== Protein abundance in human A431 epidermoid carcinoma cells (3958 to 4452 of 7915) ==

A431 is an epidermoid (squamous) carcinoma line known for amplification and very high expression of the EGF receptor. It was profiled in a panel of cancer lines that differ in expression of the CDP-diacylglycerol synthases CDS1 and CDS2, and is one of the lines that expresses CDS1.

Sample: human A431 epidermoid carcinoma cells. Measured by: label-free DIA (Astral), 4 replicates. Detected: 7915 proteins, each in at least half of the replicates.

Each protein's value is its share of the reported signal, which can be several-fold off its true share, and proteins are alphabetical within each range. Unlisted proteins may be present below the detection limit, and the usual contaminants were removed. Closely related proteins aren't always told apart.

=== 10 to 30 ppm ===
Gene,Protein
AAK1,AP2-associated protein kinase 1
ABHD16A,Phosphatidylserine lipase ABHD16A
ABI2,Abl interactor 2
ABT1,Activator of basal transcription 1
ACBD5,Acyl-CoA-binding domain-containing protein 5
ACBD6,Acyl-CoA-binding domain-containing protein 6
ACP2,Lysosomal acid phosphatase
ACSL5,Long-chain-fatty-acid--CoA ligase 5
ADAM17,Disintegrin and metalloproteinase domain-containing protein 17
ADAR,Double-stranded RNA-specific adenosine deaminase
ADGRF1,Adhesion G-protein coupled receptor F1
ADO,2-aminoethanethiol dioxygenase
AFTPH,Aftiphilin
AGFG2,Arf-GAP domain and FG repeat-containing protein 2
AGO2,Protein argonaute-2
AGPAT3,1-acyl-sn-glycerol-3-phosphate acyltransferase gamma
AKT2,RAC-beta serine/threonine-protein kinase
AMMECR1,Nuclear protein AMMECR1
ANAPC2,Anaphase-promoting complex subunit 2
ANAPC4,Anaphase-promoting complex subunit 4
ANAPC5,Anaphase-promoting complex subunit 5
ANKRD13A,Ankyrin repeat domain-containing protein 13A
ANKRD28,Serine/threonine-protein phosphatase 6 regulatory ankyrin repeat subunit A
ANLN,Anillin
ANO6,Anoctamin-6
APOBEC3F,DNA dC->dU-editing enzyme APOBEC-3F
APOBEC3G,DNA dC->dU-editing enzyme APOBEC-3G
ARFGEF3,Brefeldin A-inhibited guanine nucleotide-exchange protein 3
ARHGAP18,Rho GTPase-activating protein 18
ARK2N,Protein ARK2N
ARL13B,ADP-ribosylation factor-like protein 13B
ARL6,ADP-ribosylation factor-like protein 6
ASAP1,"Arf-GAP with SH3 domain, ANK repeat and PH domain-containing protein 1"
ASCC2,Activating signal cointegrator 1 complex subunit 2
ASPSCR1,Tether containing UBX domain for GLUT4
ATF6,Cyclic AMP-dependent transcription factor ATF-6 alpha
ATG16L1,Autophagy-related protein 16-1
ATG5,Autophagy protein 5
ATP6V1F,V-type proton ATPase subunit F
ATPAF1,ATP synthase mitochondrial F1 complex assembly factor 1
B4GALT1,"Beta-1,4-galactosyltransferase 1"
BCKDHB,"2-oxoisovalerate dehydrogenase subunit beta, mitochondrial"
BCKDK,Branched-chain alpha-ketoacid dehydrogenase kinase
BCL2L13,Bcl-2-like protein 13
BIRC6,Dual E2 ubiquitin-conjugating enzyme/E3 ubiquitin-protein ligase BIRC6
BOD1L1,Biorientation of chromosomes in cell division protein 1-like 1
BOLA1,BolA-like protein 1
BOLA3,BolA-like protein 3
BPTF,Nucleosome-remodeling factor subunit BPTF
BRAP,BRCA1-associated protein
BSDC1,BSD domain-containing protein 1
BTRC/FBXW11,F-box/WD repeat-containing protein 1A
C18orf21,UPF0711 protein C18orf21
C8orf82,UPF0598 protein C8orf82
CASC3,Protein CASC3
CC2D1B,Coiled-coil and C2 domain-containing protein 1B
CCHCR1,Coiled-coil alpha-helical rod protein 1
CCN1,CCN family member 1
CCNH,Cyclin-H
CCNY,Cyclin-Y
CCNYL1,Cyclin-Y-like protein 1
CDC26,Anaphase-promoting complex subunit CDC26
CDC37L1,Hsp90 co-chaperone Cdc37-like 1
CDC42BPB,Serine/threonine-protein kinase MRCK beta
CDCA5,Sororin
CDCA8,Borealin
CDK12,Cyclin-dependent kinase 12
CDK5RAP1,Mitochondrial tRNA methylthiotransferase CDK5RAP1
CDYL,Chromodomain Y-like protein
CENPH,Centromere protein H
CEP131,Centrosomal protein of 131 kDa
CEP170B,Centrosomal protein of 170 kDa protein B
CEP350,Centrosome-associated protein 350
CEP41,Centrosomal protein of 41 kDa
CEP97,Centrosomal protein of 97 kDa
CERS6,Ceramide synthase 6
CETN3,Centrin-3
CHAC2,Glutathione-specific gamma-glutamylcyclotransferase 2
CHD2,Chromodomain-helicase-DNA-binding protein 2
CHM,Rab proteins geranylgeranyltransferase component A 1
CHMP7,Charged multivesicular body protein 7
CHTF18,Chromosome transmission fidelity protein 18 homolog
CHURC1,Protein Churchill
CIAO2B,Cytosolic iron-sulfur assembly component 2B
CKMT1A,"Creatine kinase U-type, mitochondrial"
CKS2,Cyclin-dependent kinases regulatory subunit 2
CLASP2,CLIP-associating protein 2
CLCN7,H(+)/Cl(-) exchange transporter 7
CLK1,Dual specificity protein kinase CLK1
CNNM3,Metal transporter CNNM3
CNTNAP1,Contactin-associated protein 1
COG3,Conserved oligomeric Golgi complex subunit 3
COL4A2,Collagen alpha-2(IV) chain
COMMD1,COMM domain-containing protein 1
COMMD10,COMM domain-containing protein 10
CPTP,Ceramide-1-phosphate transfer protein
CRIPT,Cysteine-rich PDZ-binding protein
CRYL1,Lambda-crystallin homolog
CSNK1G3/CSNK1G1/CSNK1G2,Casein kinase I isoform gamma-3
CST3,Cystatin-C
CTNNAL1,Alpha-catulin
CUEDC2,CUE domain-containing protein 2
CUSTOS,Protein CUSTOS
CXorf38,Uncharacterized protein CXorf38
CYB561,Transmembrane ascorbate-dependent reductase CYB561
CYBRD1,Plasma membrane ascorbate-dependent reductase CYBRD1
CYTH3,Cytohesin-3
DAPK3,Death-associated protein kinase 3
DCAF6,DDB1- and CUL4-associated factor 6
DCAF8,DDB1- and CUL4-associated factor 8
DCTN5,Dynactin subunit 5
DDX49,Probable ATP-dependent RNA helicase DDX49
DDX60,Probable ATP-dependent RNA helicase DDX60
DENND10/DENND10P1,DENN domain-containing protein 10
DENND2D,DENN domain-containing protein 2D
DGKA,Diacylglycerol kinase alpha
DGUOK,"Deoxyguanosine kinase, mitochondrial"
DHRS11,Dehydrogenase/reductase SDR family member 11
DHX57,Putative ATP-dependent RNA helicase DHX57
DIABLO,Diablo IAP-binding mitochondrial protein
DICER1,Endoribonuclease Dicer
DLGAP4,Disks large-associated protein 4
DNAJC21,DnaJ homolog subfamily C member 21
DOCK7,Dedicator of cytokinesis protein 7
DOCK9,Dedicator of cytokinesis protein 9
DPAGT1,UDP-N-acetylglucosamine--dolichyl-phosphate N-acetylglucosaminephosphotransferase
DPY19L1,Protein C-mannosyl-transferase DPY19L1
DSN1,Kinetochore-associated protein DSN1 homolog
DUS2,tRNA-dihydrouridine(20) synthase [NAD(P)+]-like
DUS3L,tRNA-dihydrouridine(47) synthase [NAD(P)(+)]-like
DYNLT3,Dynein light chain Tctex-type 3
EBAG9,Receptor-binding cancer antigen expressed on SiSo cells
EEF1AKMT2,EEF1A lysine methyltransferase 2
EFNA1,Ephrin-A1
EGLN1,Egl nine homolog 1
ELOA,Elongin-A
ELP2,Elongator complex protein 2
ELP4,Elongator complex protein 4
ELP6,Elongator complex protein 6
EMC3,ER membrane protein complex subunit 3
EML3,Echinoderm microtubule-associated protein-like 3
EPB41,Protein 4.1
EPHA1,Ephrin type-A receptor 1
ERGIC2,Endoplasmic reticulum-Golgi intermediate compartment protein 2
ETNK1,Ethanolamine kinase 1
EVI5,Ecotropic viral integration site 5 protein homolog
EXOC6,Exocyst complex component 6
EYA3,Protein phosphatase EYA3
FAHD2A/FAHD2B,"Oxaloacetate tautomerase FAHD2A, mitochondrial"
FAM111B,Serine protease FAM111B
FAM114A1,Protein NOXP20
FAM133B/FAM133A,Protein FAM133B
FAM43A,Protein FAM43A
FANCD2,Fanconi anemia group D2 protein
FARS2,"Phenylalanine--tRNA ligase, mitochondrial"
FASTKD5,"FAST kinase domain-containing protein 5, mitochondrial"
FBXL18,F-box/LRR-repeat protein 18
FBXO45,F-box/SPRY domain-containing protein 1
FERMT2,Fermitin family homolog 2
FILIP1,Filamin-A-interacting protein 1
FKRP,Ribitol 5-phosphate transferase FKRP
FLAD1,FAD synthase
FRA10AC1,Protein FRA10AC1
FRYL,Protein furry homolog-like
FXR2,RNA-binding protein FXR2
FYCO1,FYVE and coiled-coil domain-containing protein 1
GABPB1,GA-binding protein subunit beta-1
GALK2,N-acetylgalactosamine kinase
GALNT6,Polypeptide N-acetylgalactosaminyltransferase 6
GBF1,Golgi-specific brefeldin A-resistance guanine nucleotide exchange factor 1
GCC2,GRIP and coiled-coil domain-containing protein 2
GDAP1,Ganglioside-induced differentiation-associated protein 1
GEMIN2,Gem-associated protein 2
GEMIN8,Gem-associated protein 8
GGA1,ADP-ribosylation factor-binding protein GGA1
GGA3,ADP-ribosylation factor-binding protein GGA3
GLE1,mRNA export factor GLE1
GLTP,Glycolipid transfer protein
GNPDA2,Glucosamine-6-phosphate deaminase 2
GOLM2,Protein GOLM2
GOSR2,Golgi SNAP receptor complex member 2
GPX1,Glutathione peroxidase 1
GPX4,Phospholipid hydroperoxide glutathione peroxidase GPX4
GRAMD1C,Protein Aster-C
GRPEL2,"GrpE protein homolog 2, mitochondrial"
GTF3C3,General transcription factor 3C polypeptide 3
GUSB,Beta-glucuronidase
HARS2,"Histidine--tRNA ligase, mitochondrial"
HDAC7,Histone deacetylase 7
HEATR3,HEAT repeat-containing protein 3
HELLS,Lymphoid-specific helicase
HERC5,E3 ISG15--protein ligase HERC5
HLCS,Biotin--protein ligase
HOMER1,Homer protein homolog 1
HOOK2,Protein Hook homolog 2
HPS6,BLOC-2 complex member HPS6
HSDL1,Inactive hydroxysteroid dehydrogenase-like protein 1
HSF1,Heat shock factor protein 1
HSPA13,Heat shock 70 kDa protein 13
HTT,Huntingtin
IFIH1,Interferon-induced helicase C domain-containing protein 1
IFT22,Intraflagellar transport protein 22 homolog
INCENP,Inner centromere protein
INPP1,Inositol polyphosphate 1-phosphatase
INTS6,Integrator complex subunit 6
INTS9,Integrator complex subunit 9
IRAK1,Interleukin-1 receptor-associated kinase 1
IRF5,Interferon regulatory factor 5
JADE2,E3 ubiquitin-protein ligase Jade-2
KCTD9,BTB/POZ domain-containing protein KCTD9
KHDC4,KH homology domain-containing protein 4
KIAA2013,Uncharacterized protein KIAA2013
KIF14,Kinesin-like protein KIF14
KIF20B,Kinesin-like protein KIF20B
KIF3B,Kinesin-like protein KIF3B
KIFC1,Kinesin-like protein KIFC1
KLC3,Kinesin light chain 3
KRTCAP3,Keratinocyte-associated protein 3
KYAT1,Kynurenine--oxoglutarate transaminase 1
LAMTOR2,Ragulator complex protein LAMTOR2
LGALS8,Galectin-8
LGALSL,Galectin-related protein
LIG4,DNA ligase 4
LLGL1,Lethal(2) giant larvae protein homolog 1
LNPK,Endoplasmic reticulum junction formation protein lunapark
LONP2,"Lon protease homolog 2, peroxisomal"
LRRC8C,Volume-regulated anion channel subunit LRRC8C
LRSAM1,E3 ubiquitin-protein ligase LRSAM1
LRWD1,Leucine-rich repeat and WD repeat-containing protein 1
LYPLAL1,Lysophospholipase-like protein 1
LZTS2,Leucine zipper putative tumor suppressor 2
MAEA,E3 ubiquitin-protein transferase MAEA
MAP4K5,Mitogen-activated protein kinase kinase kinase kinase 5
MAPK9,Mitogen-activated protein kinase 9
MAPRE2,Microtubule-associated protein RP/EB family member 2
MBNL1,Muscleblind-like protein 1
MEAF6,Chromatin modification-related protein MEAF6
MED14,Mediator of RNA polymerase II transcription subunit 14
MED16,Mediator of RNA polymerase II transcription subunit 16
MED17,Mediator of RNA polymerase II transcription subunit 17
MED20,Mediator of RNA polymerase II transcription subunit 20
MED23,Mediator of RNA polymerase II transcription subunit 23
MED27,Mediator of RNA polymerase II transcription subunit 27
MED4,Mediator of RNA polymerase II transcription subunit 4
MGME1,Mitochondrial genome maintenance exonuclease 1
MICALL1,MICAL-like protein 1
MICOS13,MICOS complex subunit MIC13
MICU1,"Calcium uptake protein 1, mitochondrial"
MID1,E3 ubiquitin-protein ligase Midline-1
MKLN1,Muskelin
MLLT1,Protein ENL
MLST8,Target of rapamycin complex subunit LST8
MOB3A,MOB kinase activator 3A
MORC3,MORC family CW-type zinc finger protein 3
MPDU1,Mannose-P-dolichol utilization defect 1 protein
MPI,Mannose-6-phosphate isomerase
MPRIP,Myosin phosphatase Rho-interacting protein
MRGBP,MRG/MORF4L-binding protein
MRPL35,Large ribosomal subunit protein bL35m
MRPL50,Large ribosomal subunit protein mL50
MRPS10,Small ribosomal subunit protein uS10m
MSI2,RNA-binding protein Musashi homolog 2
MT-ND4,NADH-ubiquinone oxidoreductase chain 4
MT-ND5,NADH-ubiquinone oxidoreductase chain 5
MTA3,Metastasis-associated protein MTA3
MTCL1,Microtubule cross-linking factor 1
MTERF3,"Transcription termination factor 3, mitochondrial"
MYL6B,Myosin light chain 6B
MYO5A,Unconventional myosin-Va
MYO9B,Unconventional myosin-IXb
MZT2B/MZT2A,Mitotic-spindle organizing protein 2B
NAAA,N-acylethanolamine-hydrolyzing acid amidase
NAGLU,Alpha-N-acetylglucosaminidase
NBN,Nibrin
NCOR1,Nuclear receptor corepressor 1
NDUFA11,NADH dehydrogenase [ubiquinone] 1 alpha subcomplex subunit 11
NDUFAF1,"Complex I intermediate-associated protein 30, mitochondrial"
NECAP1,Adaptin ear-binding coat-associated protein 1
NEMP1,Nuclear envelope integral membrane protein 1
NIPSNAP3A,Protein NipSnap homolog 3A
NMNAT1,Nicotinamide/nicotinic acid mononucleotide adenylyltransferase 1
NOMO2,BOS complex subunit NOMO2
NR3C1,Glucocorticoid receptor
NRF1,Nuclear respiratory factor 1
NSMAF,Protein FAN
NSMCE3,Non-structural maintenance of chromosomes element 3 homolog
NSUN4,5-cytosine rRNA methyltransferase NSUN4
NTPCR,Cancer-related nucleoside-triphosphatase
NUMBL,Numb-like protein
OAS2,2'-5'-oligoadenylate synthase 2
OCRL,Inositol polyphosphate 5-phosphatase OCRL
ODR4,Protein odr-4 homolog
OSBPL1A,Oxysterol-binding protein-related protein 1
OSBPL3,Oxysterol-binding protein-related protein 3
OTUD4,OTU domain-containing protein 4
PAXBP1,PAX3- and PAX7-binding protein 1
PCCA,"Propionyl-CoA carboxylase alpha chain, mitochondrial"
PCDHB2,Protocadherin beta-2
PDCD4,Programmed cell death protein 4
PDE6D,"Retinal rod rhodopsin-sensitive cGMP 3',5'-cyclic phosphodiesterase subunit delta"
PDZK1IP1,PDZK1-interacting protein 1
PIK3C3,Phosphatidylinositol 3-kinase catalytic subunit type 3
PIP4K2A,Phosphatidylinositol 5-phosphate 4-kinase type-2 alpha
PIP5K1A/PIPSL,Phosphatidylinositol 4-phosphate 5-kinase type-1 alpha
PITPNM1,Membrane-associated phosphatidylinositol transfer protein 1
PKN1,Serine/threonine-protein kinase N1
PLEK2,Pleckstrin-2
PLEKHA2,Pleckstrin homology domain-containing family A member 2
PNPLA6,Patatin-like phospholipase domain-containing protein 6
POF1B,Protein POF1B
POLR2I,DNA-directed RNA polymerase II subunit RPB9
POLR3B,DNA-directed RNA polymerase III subunit RPC2
POLR3C,DNA-directed RNA polymerase III subunit RPC3
POLR3E,DNA-directed RNA polymerase III subunit RPC5
PPFIBP1,Liprin-beta-1
PPIL2,RING-type E3 ubiquitin-protein ligase PPIL2
PPM1B,Protein phosphatase 1B
PPP1R11,E3 ubiquitin-protein ligase PPP1R11
PPP1R37,Protein phosphatase 1 regulatory subunit 37
PPP2R2C,Serine/threonine-protein phosphatase 2A 55 kDa regulatory subunit B gamma isoform
PQBP1,Polyglutamine-binding protein 1
PRKACA,cAMP-dependent protein kinase catalytic subunit alpha
PRKAR1B,cAMP-dependent protein kinase type I-beta regulatory subunit
PRMT7,Protein arginine N-methyltransferase 7
PRPF39,Pre-mRNA-processing factor 39
PRXL2B,Prostamide/prostaglandin F synthase
PTCD1,"Pentatricopeptide repeat-containing protein 1, mitochondrial"
PTK2,Focal adhesion kinase 1
PTPN14,Tyrosine-protein phosphatase non-receptor type 14
PTPN18,Tyrosine-protein phosphatase non-receptor type 18
PTPN3,Tyrosine-protein phosphatase non-receptor type 3
PTRH1,Peptidyl-tRNA hydrolase
PUM2,Pumilio homolog 2
PYGM,"Glycogen phosphorylase, muscle form"
QPCTL,Glutaminyl-peptide cyclotransferase-like protein
QRSL1,"Glutamyl-tRNA(Gln) amidotransferase subunit A, mitochondrial"
QSER1,Glutamine and serine-rich protein 1
RAB5IF,GEL complex subunit OPTI
RABGGTA,Geranylgeranyl transferase type-2 subunit alpha
RABL2A/RABL2B,Rab-like protein 2A
RABL6,Rab-like protein 6
RAD18,E3 ubiquitin-protein ligase RAD18
RAF1,RAF proto-oncogene serine/threonine-protein kinase
RANBP10,Ran-binding protein 10
RANBP9,Ran-binding protein 9
RBBP9,Serine hydrolase RBBP9
RBFOX2,RNA binding protein fox-1 homolog 2
RBIS,Ribosomal biogenesis factor
RBM19,Probable RNA-binding protein 19
RBM5,RNA-binding protein 5
RBM6,RNA-binding protein 6
RBM7,RNA-binding protein 7
RBPJ,Recombining binding protein suppressor of hairless
RCOR1,REST corepressor 1
RELL1,RELT-like protein 1
RFK,Riboflavin kinase
RHOD,Rho-related GTP-binding protein RhoD
RIPOR1,Rho family-interacting cell polarization regulator 1
RMND5A,E3 ubiquitin-protein transferase RMND5A
RNF126,E3 ubiquitin-protein ligase RNF126
RNF214,RING finger protein 214
ROGDI,Protein rogdi homolog
RPP14,Ribonuclease P protein subunit p14
RPP25L,Ribonuclease P protein subunit p25-like protein
RPP38,Ribonuclease P protein subunit p38
RPTOR,Regulatory-associated protein of mTOR
RSBN1L,Lysine-specific demethylase RSBN1L
RTN4IP1,"NAD(P)H oxidoreductase RTN4IP1, mitochondrial"
RUSF1,RUS family member 1
SAMD4B,Protein Smaug homolog 2
SASH1,SAM and SH3 domain-containing protein 1
SASS6,Spindle assembly abnormal protein 6 homolog
SCAMP4,Secretory carrier-associated membrane protein 4
SEC22A,Vesicle-trafficking protein SEC22a
SEC61G,Protein transport protein Sec61 subunit gamma
SENP3,Sentrin-specific protease 3
SERINC1,Serine incorporator 1
SFXN4,Sideroflexin-4
SHC1,SHC-transforming protein 1
SHCBP1,SHC SH2 domain-binding protein 1
SIPA1,Signal-induced proliferation-associated protein 1
SIRT5,"NAD-dependent protein deacylase sirtuin-5, mitochondrial"
SKA1,SKA complex subunit 1
SLAIN2,SLAIN motif-containing protein 2
SLC11A2,Natural resistance-associated macrophage protein 2
SLC1A4,Neutral amino acid transporter A
SLC25A19,Mitochondrial thiamine pyrophosphate carrier
SLC30A1,Proton-coupled zinc antiporter SLC30A1
SLC35A4,SLC35A4 upstream open reading frame protein
SLC43A3,Equilibrative nucleobase transporter 1
SLC44A1,Choline transporter-like protein 1
SLC7A11,Cystine/glutamate transporter
SLC7A6,Y+L amino acid transporter 2
SLC7A6OS,Probable RNA polymerase II nuclear localization protein SLC7A6OS
SLU7,Pre-mRNA-splicing factor SLU7
SMAD3,Mothers against decapentaplegic homolog 3
SMC5,Structural maintenance of chromosomes protein 5
SMG9,Nonsense-mediated mRNA decay factor SMG9
SNF8,Vacuolar-sorting protein SNF8
SNRNP27,U4/U6.U5 small nuclear ribonucleoprotein 27 kDa protein
SNX4,Sorting nexin-4
SOX15,Transcription factor SOX-15
SP3,Transcription factor Sp3
SPAG7,Sperm-associated antigen 7
SPATS2,Spermatogenesis-associated serine-rich protein 2
SPECC1L,Cytospin-A
SPG21,Maspardin
SRF,Serum response factor
SRPK2,SRSF protein kinase 2
SSR3,Translocon-associated protein subunit gamma
STEEP1,STING ER exit protein
STOML3,Stomatin-like protein 3
STX16,Syntaxin-16
STX7,Syntaxin-7
STXBP4,Syntaxin-binding protein 4
SUGP2,SURP and G-patch domain-containing protein 2
TACC3,Transforming acidic coiled-coil-containing protein 3
TAF7,Transcription initiation factor TFIID subunit 7
TARBP2,RISC-loading complex subunit TARBP2
TBC1D22A,TBC1 domain family member 22A
TBC1D5,TBC1 domain family member 5
TBPL1,TATA box-binding protein-like 1
TCF20,Transcription factor 20
TENT4B,Terminal nucleotidyltransferase 4B
TEX264,Testis-expressed protein 264
TFB1M,"Dimethyladenosine transferase 1, mitochondrial"
TIMELESS,Protein timeless homolog
TIMP1,Metalloproteinase inhibitor 1
TLK2,Serine/threonine-protein kinase tousled-like 2
TMEM126A,Transmembrane protein 126A
TMEM161A,Transmembrane protein 161A
TMEM167B,Protein kish-B
TMEM201,Transmembrane protein 201
TMEM209,Transmembrane protein 209
TMEM223,Transmembrane protein 223
TMUB1,Transmembrane and ubiquitin-like domain-containing protein 1
TNS3,Tensin-3
TOM1L2,TOM1-like protein 2
TONSL,Tonsoku-like protein
TOR1A,Torsin-1A
TOR1B,Torsin-1B
TRAM1,Translocating chain-associated membrane protein 1
TRAPPC11,Trafficking protein particle complex subunit 11
TRIM44,Tripartite motif-containing protein 44
TRIM65,E3 ubiquitin-protein ligase TRIM65
TRIO,Triple functional domain protein
TRMU,Mitochondrial tRNA-specific 2-thiouridylase 1
TSPAN13,Tetraspanin-13
TSR3,18S rRNA aminocarboxypropyltransferase
TUBB2B,Tubulin beta-2B chain
TUBB3,Tubulin beta-3 chain
TUBGCP6,Gamma-tubulin complex component 6
TYSND1,Peroxisomal leader peptide-processing protease
UBE2B,Ubiquitin-conjugating enzyme E2 B
UBE2J1,Ubiquitin-conjugating enzyme E2 J1
UBFD1,Ubiquitin domain-containing protein UBFD1
UBR1,E3 ubiquitin-protein ligase UBR1
UEVLD,Ubiquitin-conjugating enzyme E2 variant 3
UGGT2,UDP-glucose:glycoprotein glucosyltransferase 2
UPF3B,Regulator of nonsense transcripts 3B
UQCC2,Ubiquinol-cytochrome c reductase complex assembly factor 2
USP11,Ubiquitin carboxyl-terminal hydrolase 11
USP16,Ubiquitin carboxyl-terminal hydrolase 16
USP3,Ubiquitin carboxyl-terminal hydrolase 3
USP34,Ubiquitin carboxyl-terminal hydrolase 34
USP36,Ubiquitin carboxyl-terminal hydrolase 36
VCPIP1,Deubiquitinating protein VCPIP1
VIPAS39,Spermatogenesis-defective protein 39 homolog
VMA21,Vacuolar ATPase assembly integral membrane protein VMA21
VMP1,Vacuole membrane protein 1
VPS13C,Intermembrane lipid transfer protein VPS13C
VPS18,Vacuolar protein sorting-associated protein 18 homolog
VPS35L,VPS35 endosomal protein-sorting factor-like
VPS72,Vacuolar protein sorting-associated protein 72 homolog
VTI1B,Vesicle transport through interaction with t-SNAREs homolog 1B
WAC,WW domain-containing adapter protein with coiled-coil
WASHC1/WASH2P/WASH3P,WASH complex subunit 1
WDFY1,WD repeat and FYVE domain-containing protein 1
WDR13,WD repeat-containing protein 13
WDR44,WD repeat-containing protein 44
WIPF2,WAS/WASL-interacting protein family member 2
WIZ,Protein Wiz
XIAP,E3 ubiquitin-protein ligase XIAP
XPNPEP3,Xaa-Pro aminopeptidase 3
YEATS4,YEATS domain-containing protein 4
YJU2,Splicing factor YJU2
YRDC,Threonylcarbamoyl-AMP synthase
ZCCHC9,Zinc finger CCHC domain-containing protein 9
ZCRB1,Zinc finger CCHC-type and RNA-binding motif-containing protein 1
ZFC3H1,Zinc finger C3H1 domain-containing protein
ZMYM4,Zinc finger MYM-type protein 4
ZNF330,Zinc finger protein 330
ZNG1A/ZNG1B,Zinc-regulated GTPase metalloprotein activator 1A
ZNHIT2,Zinc finger HIT domain-containing protein 2
ZWINT,Outer kinetochore KNL1 complex subunit ZWINT